**EOG090X06SH – Eukaryotic translation initiation factor 3 subunit H, Daphnia magna**

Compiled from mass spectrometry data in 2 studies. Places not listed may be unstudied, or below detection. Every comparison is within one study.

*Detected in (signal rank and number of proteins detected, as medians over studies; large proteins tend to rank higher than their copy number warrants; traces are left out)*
  gut — no. 710 of 5000 (1 study)
  whole body — no. 780 of 4400 (1 study)
  whole organism — no. 980 of 2300 (1 study)